## Pseudomonas aeruginosa dctP – C4-dicarboxylate-binding periplasmic protein DctP

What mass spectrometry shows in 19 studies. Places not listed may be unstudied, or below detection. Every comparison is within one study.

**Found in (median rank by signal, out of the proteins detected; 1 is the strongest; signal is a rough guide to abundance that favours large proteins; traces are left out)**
cultured cells — no. 780 of 2800 (15 studies, middle half 490 to 1100)
cultured cells (Pseudomonas aeruginosa with Pseudomonas phage WCHPA-P1) — no. 1000 of 3400 (1 study)
cultured cells (Pseudomonas aeruginosa with Pseudomonas phage phiKZ) — no. 980 of 3000 (2 studies, 970 to 990)
intracellular in epithelial cells (Pseudomonas aeruginosa with Homo sapiens) — no. 2400 of 4200 (1 study)

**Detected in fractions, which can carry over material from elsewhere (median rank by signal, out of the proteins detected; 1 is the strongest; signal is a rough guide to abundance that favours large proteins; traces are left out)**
cultured cells, culture medium — no. 150 of 590 (1 study)
cultured cells, membranes — no. 770 of 3600 (1 study)

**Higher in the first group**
Pseudomonas aeruginosa UCBPP-PA14 cells in MOPS minimal medium; nutrient-replete growth vs 48 h nitrogen starvation: 2.1× (n=4)